## Proteins in a sucrose gradient fraction of Xenopus laevis interphase egg extract (buffer control) [1-245 of 1962]

Cleared interphase egg extract from Xenopus laevis was incubated with buffer alone and separated on a sucrose gradient, and the tenth fraction was analysed. This fraction is the control for an assay in which nuclear lamin is induced to assemble in the extract without nuclei forming.

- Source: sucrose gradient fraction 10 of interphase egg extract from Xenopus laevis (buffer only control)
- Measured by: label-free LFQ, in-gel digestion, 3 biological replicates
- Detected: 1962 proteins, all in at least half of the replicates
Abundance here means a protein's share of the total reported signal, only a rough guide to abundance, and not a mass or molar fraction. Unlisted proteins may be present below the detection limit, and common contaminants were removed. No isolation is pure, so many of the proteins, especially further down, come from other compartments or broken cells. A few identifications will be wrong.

- P17508 (Elongation factor 1-alpha, oocyte form) [20000 ppm]
- ybx2-a (Y-box-binding protein 2-A) [17000 ppm]
- cct2.S (T-complex protein 1 subunit beta) [17000 ppm]
- actg1 (Actin, cytoplasmic 2) [17000 ppm]
- pdia3.L (Protein disulfide-isomerase) [13000 ppm]
- hspa5.S (78 kDa glucose-regulated protein) [12000 ppm]
- krt8.L (keratin, type II cytoskeletal 8-like) [11000 ppm]
- pdia3.S (Protein disulfide-isomerase) [11000 ppm]
- rps27a.L (Ubiquitin-40S ribosomal protein S27a) [10000 ppm]
- rpsa (Small ribosomal subunit protein uS2) [9600 ppm]
- cirbp-b (Cold-inducible RNA-binding protein B) [9400 ppm]
- psma6.L (Proteasome subunit alpha type) [9300 ppm]
- psmd2.L (26S proteasome non-ATPase regulatory subunit 2) [9100 ppm]
- psma1.L (Proteasome subunit alpha type) [8800 ppm]
- hsp90b1.L (Heat shock protein gp96) [8700 ppm]
- actb (Actin, cytoplasmic 1) [8300 ppm]
- cirbp-a (Cold-inducible RNA-binding protein A) [7900 ppm]
- eif3a (Eukaryotic translation initiation factor 3 subunit A) [7600 ppm]
- rpn2.L (Dolichyl-diphosphooligosaccharide--protein glycosyltransferase subunit 2) [7500 ppm]
- pdia6.L (Protein disulfide-isomerase A6) [7200 ppm]
- cct4.L (T-complex protein 1 subunit delta) [6700 ppm]
- tcp1.S (T-complex protein 1 subunit alpha) [6600 ppm]
- cct7.L (T-complex protein 1 subunit eta) [6600 ppm]
- cct3 (T-complex protein 1 subunit gamma) [6300 ppm]
- krt19.L (keratin 19 L homeolog isoform X1) [6100 ppm]
- cct6a.L (T-complex protein 1 subunit zeta) [6100 ppm]
- eef2.1.L (Elongation factor 2) [5800 ppm]
- psmb2.L (Proteasome subunit beta) [5300 ppm]
- eef1g-b (Elongation factor 1-gamma-B) [5300 ppm]
- psma2 (Proteasome subunit alpha type-2) [5200 ppm]
- p4hb.L (Protein disulfide-isomerase) [5200 ppm]
- ppib.L (Peptidyl-prolyl cis-trans isomerase) [4900 ppm]
- cct5.S (T-complex protein 1 subunit epsilon) [4800 ppm]
- rpn1.L (Dolichyl-diphosphooligosaccharide--protein glycosyltransferase subunit 1) [4700 ppm]
- cct8.L (T-complex protein 1 subunit theta) [4600 ppm]
- eif3g-a (Eukaryotic translation initiation factor 3 subunit G-A) [4600 ppm]
- txndc5.L (protein disulfide-isomerase) [4600 ppm]
- igf2bp3-b (Insulin-like growth factor 2 mRNA-binding protein 3-B) [4500 ppm]
- lsm14b-a (Protein LSM14 homolog B-A) [4400 ppm]
- LOC121402019 (intelectin-1-like) [4300 ppm]
- adrm1-b (Proteasomal ubiquitin receptor ADRM1-B) [4300 ppm]
- hspa5 (Endoplasmic reticulum chaperone BiP) [4200 ppm]
- eef1g-a (Elongation factor 1-gamma-A) [4100 ppm]
- vcp (Transitional endoplasmic reticulum ATPase) [4000 ppm]
- rps18.L (40S ribosomal protein S18) [4000 ppm]
- vcp.L (Transitional endoplasmic reticulum ATPase) [3800 ppm]
- gapdh.L (Glyceraldehyde-3-phosphate dehydrogenase) [3700 ppm]
- fkbp2.L (peptidylprolyl isomerase) [3700 ppm]
- ddx6 (ATP-dependent RNA helicase ddx6) [3600 ppm]
- Q5PPT1 (LOC496089 protein) [3600 ppm]
- pfkm.S (ATP-dependent 6-phosphofructokinase) [3500 ppm]
- psma5.L (Proteasome subunit alpha type) [3500 ppm]
- Q7SXA6 (Ferritin heavy chain, oocyte isoform) [3400 ppm]
- ybx2-b (Y-box-binding protein 2-B) [3400 ppm]
- ncl (Nucleolin) [3300 ppm]
- ddx6.S (RNA helicase) [3300 ppm]
- psma7-b/psma7-a (Proteasome subunit alpha type-7-B) [3300 ppm]
- act2/act3/actc1 (Actin, alpha skeletal muscle 2) [3300 ppm]
- prkcsh.L (Glucosidase 2 subunit beta) [3300 ppm]
- psmc3-a/psmc3-b (26S proteasome regulatory subunit 6A-A) [3200 ppm]
- hyou1 (Hypoxia up-regulated protein 1) [3100 ppm]
- eif3l (Eukaryotic translation initiation factor 3 subunit L) [3100 ppm]
- rps13 (Small ribosomal subunit protein uS15) [3000 ppm]
- eif3d (Eukaryotic translation initiation factor 3 subunit D) [2900 ppm]
- pdia4.L (Protein disulfide-isomerase A4) [2900 ppm]
- LOC121393661 (Proteasome subunit beta) [2900 ppm]
- snd1.L (Staphylococcal nuclease domain-containing protein) [2800 ppm]
- krt19.S (Krt19 protein) [2800 ppm]
- rps2.L (40S ribosomal protein S2) [2800 ppm]
- rps15 (Small ribosomal subunit protein uS19) [2800 ppm]
- rps11.L (40S ribosomal protein S11) [2800 ppm]
- psmc1.S (26S proteasome regulatory subunit 4) [2700 ppm]
- LOC108701391 (titin isoform X1) [2700 ppm]
- calr.L (Calreticulin) [2700 ppm]
- eif3b.S (Eukaryotic translation initiation factor 3 subunit B) [2700 ppm]
- eif3c (Eukaryotic translation initiation factor 3 subunit C) [2700 ppm]
- XB5727280.S (LOC494706 protein) [2700 ppm]
- hspa8.L (MGC53952 protein) [2700 ppm]
- hsp90b1.S (MGC68448 protein) [2700 ppm]
- eif4enif1.S (eukaryotic translation initiation factor 4E nuclear import factor 1 S homeolog isoform X1) [2700 ppm]
- ddost (Dolichyl-diphosphooligosaccharide--protein glycosyltransferase 48 kDa subunit) [2600 ppm]
- krt18-b (Keratin, type I cytoskeletal 18-B) [2600 ppm]
- krt18-a (Keratin, type I cytoskeletal 18-A) [2600 ppm]
- psmc5.L (MGC80185 protein) [2600 ppm]
- ganab.L (neutral alpha-glucosidase AB isoform X1) [2500 ppm]
- psmd1.S (26S proteasome non-ATPase regulatory subunit 1) [2500 ppm]
- lsm14b-b (Protein LSM14 homolog B-B) [2500 ppm]
- ldhb (L-lactate dehydrogenase B chain) [2500 ppm]
- lgals3.L (Galectin) [2400 ppm]
- rps19.S (40S ribosomal protein S19) [2400 ppm]
- psmd7.L (MGC84052 protein) [2400 ppm]
- Q6PAD3 (26S proteasome regulatory subunit 6B) [2400 ppm]
- cgl.2.L (LOC100101274 protein) [2400 ppm]
- tubb4 (Tubulin beta-4 chain) [2300 ppm]
- krt8.S (Krt8 protein) [2300 ppm]
- rps20 (Small ribosomal subunit protein uS10) [2300 ppm]
- Q6PI76 (40S ribosomal protein S14) [2300 ppm]
- ncl.S (Nucleolin) [2200 ppm]
- pkm.L (Pyruvate kinase) [2200 ppm]
- psma3.L (Proteasome subunit alpha type) [2200 ppm]
- psma1.S (Proteasome subunit alpha type) [2200 ppm]
- eef1d.L (eukaryotic translation elongation factor 1 delta (Guanine nucleotide exchange protein) L homeolog isoform X1) [2200 ppm]
- rps17.L (40S ribosomal protein S17) [2100 ppm]
- dync1i2.L (cytoplasmic dynein 1 intermediate chain 2 isoform X2) [2100 ppm]
- eif3k (Eukaryotic translation initiation factor 3 subunit K) [2100 ppm]
- eif3h.L (Eukaryotic translation initiation factor 3 subunit H) [2100 ppm]
- eif4a1.L (RNA helicase) [2100 ppm]
- A0A1L8H4S4 (60S ribosomal protein L23a) [2100 ppm]
- rps10 (Small ribosomal subunit protein eS10) [2100 ppm]
- eprs1.L (Bifunctional glutamate/proline--tRNA ligase) [2100 ppm]
- eif3g-b (Eukaryotic translation initiation factor 3 subunit G-B) [2100 ppm]
- rps3-a (Small ribosomal subunit protein uS3A) [2100 ppm]
- smn1.L (LOC398438 protein) [2100 ppm]
- eef2.S (elongation factor 2) [2000 ppm]
- psmd3.L (26S proteasome non-ATPase regulatory subunit 3) [2000 ppm]
- psmb6.L (Proteasome subunit beta) [2000 ppm]
- LOC108700788 (importin subunit beta-like isoform X1) [2000 ppm]
- fkbp10.L (peptidylprolyl isomerase) [2000 ppm]
- ero1a.L (ERO1-like protein alpha) [1900 ppm]
- plec.S (plectin isoform X1) [1900 ppm]
- aldoc.L (Fructose-bisphosphate aldolase) [1900 ppm]
- uggt2.L (UDP-glucose:glycoprotein glucosyltransferase 2) [1900 ppm]
- prkcsh.S (Glucosidase 2 subunit beta) [1900 ppm]
- pdia5.L (MGC84594 protein) [1900 ppm]
- eef1b (Elongation factor 1-beta) [1800 ppm]
- eif3i (Eukaryotic translation initiation factor 3 subunit I) [1800 ppm]
- P17506 (Elongation factor 1-alpha) [1800 ppm]
- eef1ao (Elongation factor 1-alpha, oocyte form) [1700 ppm]
- ganab.S (neutral alpha-glucosidase AB isoform X1) [1700 ppm]
- A0A1L8FTA2 (60S ribosomal protein L7) [1700 ppm]
- rps4 (Small ribosomal subunit protein eS4) [1700 ppm]
- psmc2 (26S proteasome regulatory subunit 7) [1700 ppm]
- pon2.L (Paraoxonase) [1600 ppm]
- lars1.L (leucine--tRNA ligase) [1600 ppm]
- rpn2.S (Dolichyl-diphosphooligosaccharide--protein glycosyltransferase subunit 2) [1600 ppm]
- psmd8.S (26S proteasome non-ATPase regulatory subunit 8) [1600 ppm]
- rps7 (Small ribosomal subunit protein eS7) [1600 ppm]
- tktl2.L (MGC69114 protein) [1600 ppm]
- atp5f1b.L (ATP synthase subunit beta) [1600 ppm]
- eif3e-a (Eukaryotic translation initiation factor 3 subunit E-A) [1500 ppm]
- txndc5.S (protein disulfide-isomerase) [1500 ppm]
- p4hb.S (Protein disulfide-isomerase) [1500 ppm]
- rpn1.S (Dolichyl-diphosphooligosaccharide--protein glycosyltransferase subunit 1) [1500 ppm]
- ssr4.L (Translocon-associated protein subunit delta) [1500 ppm]
- vapb.S (LOC495400 protein) [1500 ppm]
- erlin2-b (Erlin-2-B) [1500 ppm]
- dync1h1.L (cytoplasmic dynein 1 heavy chain 1) [1500 ppm]
- rps6.L (40S ribosomal protein S6) [1500 ppm]
- eif3m (Eukaryotic translation initiation factor 3 subunit M) [1500 ppm]
- psmd6.L (26S proteasome non-ATPase regulatory subunit 6) [1500 ppm]
- psmb3.S (Proteasome subunit beta) [1500 ppm]
- psma4.L (Proteasome subunit alpha type) [1500 ppm]
- tcp1.L (T-complex protein 1 subunit alpha) [1500 ppm]
- psmd4.S (26S proteasome non-ATPase regulatory subunit 4) [1400 ppm]
- LOC108710817 (gem-associated protein 5-like isoform X1) [1400 ppm]
- LOC108699999 (filamin-A isoform X1) [1400 ppm]
- reep5.L (Receptor expression-enhancing protein) [1400 ppm]
- psmc6.L (26S proteasome regulatory subunit 10B) [1400 ppm]
- psmb2.S (Proteasome subunit beta) [1400 ppm]
- myh9.L (Nonmuscle myosin II heavy chain A) [1400 ppm]
- eif3a.L (Eukaryotic translation initiation factor 3 subunit A) [1400 ppm]
- anxa4.L (Annexin) [1400 ppm]
- eno1 (Alpha-enolase) [1400 ppm]
- rps10.S (Rps10-prov protein) [1400 ppm]
- canx.L (MGC52646 protein) [1300 ppm]
- gpx7.S (Glutathione peroxidase) [1300 ppm]
- cct6a.S (MGC81949 protein) [1300 ppm]
- stt3a.L (dolichyl-diphosphooligosaccharide--protein glycotransferase) [1300 ppm]
- Q7SZB3 (60S ribosomal protein L21) [1300 ppm]
- rps5.L (40S ribosomal protein S5) [1300 ppm]
- uchl5.L (Ubiquitin carboxyl-terminal hydrolase) [1300 ppm]
- rps8 (Small ribosomal subunit protein eS8) [1300 ppm]
- LOC100036778 (T-complex protein 1 subunit epsilon) [1300 ppm]
- epabp-b (Embryonic polyadenylate-binding protein B) [1300 ppm]
- anxa1.L (Annexin) [1300 ppm]
- rps27 (Small ribosomal subunit protein eS27) [1300 ppm]
- sec61b.L (Protein transport protein Sec61 subunit beta) [1300 ppm]
- pdap1.S (MGC83035 protein) [1300 ppm]
- hyou1.L (hypoxia up-regulated protein 1-like isoform X2) [1300 ppm]
- A0A1L8GUP1 (40S ribosomal protein S16) [1300 ppm]
- reep6.L (Receptor expression-enhancing protein) [1300 ppm]
- cldn6.2.L (Claudin) [1300 ppm]
- psmd2.S (26S proteasome non-ATPase regulatory subunit 2) [1300 ppm]
- gapdh (Glyceraldehyde-3-phosphate dehydrogenase) [1300 ppm]
- lman2l.L (Uncharacterized protein LOC734646 isoform X1) [1300 ppm]
- Q6AZL7 (40S ribosomal protein S26) [1200 ppm]
- Q7ZYP5 (MGC52698 protein) [1200 ppm, found in 2 of 3]
- MGC69128 (glutamine--tRNA ligase) [1200 ppm]
- psmd13.S (26S proteasome non-ATPase regulatory subunit 13) [1200 ppm]
- psmd6.S (26S proteasome non-ATPase regulatory subunit 6) [1200 ppm]
- rps3a-a (Small ribosomal subunit protein eS1A) [1200 ppm]
- erlin2-a (Erlin-2-A) [1200 ppm]
- habp4.L (Uncharacterized protein LOC398807 isoform X1) [1200 ppm]
- dync1li1.L (Dynein light intermediate chain) [1200 ppm]
- cct2.L (T-complex protein 1 subunit beta) [1200 ppm]
- ftcd.L (Formimidoyltransferase-cyclodeaminase) [1200 ppm]
- P70010 (Nucleoside diphosphate kinase A1) [1200 ppm]
- eif5a.L (Eukaryotic translation initiation factor 5A-1) [1100 ppm]
- cat.2.L (Catalase) [1100 ppm]
- aldh16a1.L (aldehyde dehydrogenase family 16 member A1) [1100 ppm]
- A0A8J0TY01 (40S ribosomal protein S15a) [1100 ppm]
- rps25.L (40S ribosomal protein S25) [1100 ppm]
- LOC108714918 (AP-2 complex subunit alpha) [1100 ppm]
- psmb5.L (Proteasome subunit beta) [1100 ppm]
- cad.L (CAD protein) [1100 ppm]
- rps9 (40S ribosomal protein S9) [1100 ppm]
- A0A1L8HFU5 (60S ribosomal protein L11) [1100 ppm]
- cat.2.S (Catalase) [1100 ppm]
- psmd12.S (Psmd12 protein) [1100 ppm]
- aldoa.S (Fructose-bisphosphate aldolase) [1100 ppm]
- srsf5.S (serine/arginine-rich splicing factor 5) [1100 ppm]
- rtn3-a (Reticulon-3-A) [1000 ppm]
- rab1a.S (RAB1A, member RAS oncogene family L homeolog) [1000 ppm]
- dars1.L (Aspartate--tRNA ligase, cytoplasmic) [1000 ppm]
- Q6GQ93 (Small nuclear ribonucleoprotein E) [1000 ppm]
- tubg1 (Tubulin gamma-1 chain) [1000 ppm]
- cul9.L (cullin-9 isoform X1) [1000 ppm]
- mdh2.S (Malate dehydrogenase) [1000 ppm]
- psmb4 (Proteasome subunit beta type-4) [1000 ppm]
- lnpk.L (Endoplasmic reticulum junction formation protein lunapark) [1000 ppm]
- txndc9.L (thioredoxin domain containing 9 L homeolog isoform X1) [980 ppm]
- itpr1.S (Inositol 1,4,5-trisphosphate receptor) [980 ppm]
- A0A8J1LPU1 (proteasome 26S subunit, non-ATPase 14 L homeolog isoform X2) [980 ppm]
- actr1a.S (ARP1 actin related protein 1 homolog A L homeolog) [970 ppm]
- rps24 (Small ribosomal subunit protein eS24) [960 ppm]
- rps21 (Small ribosomal subunit protein eS21) [960 ppm]
- cyb5r3.L (NADH-cytochrome b5 reductase) [960 ppm]
- rack1.L (Gnb2l1-prov protein) [960 ppm]
- psmd11.S (26S proteasome non-ATPase regulatory subunit 11) [950 ppm]
- tubal3.L (Tubulin alpha chain) [940 ppm]
- manf.L (mesencephalic astrocyte-derived neurotrophic factor) [930 ppm]
- canx.S (Canx-prov protein) [920 ppm]
- cyp2j6l.L (MGC68696 protein) [920 ppm]
- rpl12.L (60S ribosomal protein L12) [920 ppm]
- eif4enif1.L (eukaryotic translation initiation factor 4E transporter isoform X3) [920 ppm]
- rpl4-a (Large ribosomal subunit protein uL4A) [920 ppm]
- spcs3.S (Signal peptidase complex subunit 3) [920 ppm]
- rcn3.L (MGC80480 protein) [910 ppm]
- eif3i.S (Eukaryotic translation initiation factor 3 subunit I) [900 ppm]
- LOC108711518 (Eukaryotic translation initiation factor 3 subunit J) [900 ppm]
- tpi1 (Triosephosphate isomerase) [890 ppm]
- lman1.L (protein ERGIC-53) [880 ppm]
- tmx2 (Thioredoxin-related transmembrane protein 2) [880 ppm]
- ermp1 (Endoplasmic reticulum metallopeptidase 1) [880 ppm]
- vat1.S (LOC100036826 protein) [870 ppm]

Chaperonin TCP-1 (CCT) subunits, proteasome subunits, endoplasmic reticulum folding enzymes such as protein disulfide-isomerases and BiP, and maternal RNA-binding proteins such as Y-box protein 2 and cold-inducible RNA-binding proteins rank near the top. This fits a fraction holding large complexes and membranes from an egg stockpiled with maternal machinery. Keratins 8 and 19 and cortical granule lectin are normal egg constituents.